# DOT2 – SART-1 family protein DOT2 in Arabidopsis thaliana

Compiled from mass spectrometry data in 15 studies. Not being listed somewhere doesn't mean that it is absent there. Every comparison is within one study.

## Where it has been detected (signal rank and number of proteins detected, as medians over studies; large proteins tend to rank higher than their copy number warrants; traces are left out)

mature pollen	#1600 of 3700 (1 study)
cell suspension culture	#2200 of 4800 (1 study)
seedling	#2700 of 5400 (4 studies, 590 to 2900)
whole plant	#3200 of 7500 (2 studies, 2400 to 4100)

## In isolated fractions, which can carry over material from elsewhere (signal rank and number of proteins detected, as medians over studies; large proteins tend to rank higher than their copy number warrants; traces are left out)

leaf, cell wall	#380 of 2300 (1 study)

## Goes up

phosphate vs phosphite — Arabidopsis thaliana suspension cell cultures — 1.9× (n=4)
nitrogen starvation vs control with nitrogen — Arabidopsis thaliana Col-0 plants — 5.4× (n=4)

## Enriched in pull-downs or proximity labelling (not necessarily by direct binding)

GBPL3-TurboID-3HA pull-down vs wild-type control pull-down — streptavidin pull-downs from biotin-treated 7-day-old Arabidopsis thaliana seedlings — quantified only in GBPL3 bait (n=2)
ACINUS-TurboID vs TurboID-YFP control — streptavidin pull-downs from 10-day-old Arabidopsis thaliana seedlings — 9.4× (n=3)
ACINUSΔRSB-TurboID vs TurboID-YFP control — streptavidin pull-downs from 10-day-old Arabidopsis thaliana seedlings — 2.6× (n=3)
PININ-TurboID vs TurboID-YFP control — streptavidin pull-downs from 10-day-old Arabidopsis thaliana seedlings — 4.3× (n=3)
SR45-TurboID vs TurboID-YFP control — streptavidin pull-downs from 10-day-old Arabidopsis thaliana seedlings — 12× (n=3)
CRWN2-TurboID pull-down vs wild-type control — streptavidin pull-downs from one-week-old Arabidopsis thaliana seedlings — quantified only in CRWN2 bait (n=3)
CRWN3-TurboID pull-down vs wild-type control — streptavidin pull-downs from one-week-old Arabidopsis thaliana seedlings — quantified only in CRWN3 bait (n=3)
RSB-TurboID pull-down vs YFP-TurboID control — streptavidin pull-downs from biotin-treated Arabidopsis thaliana seedlings expressing TurboID fusions — 5.2× (n=3)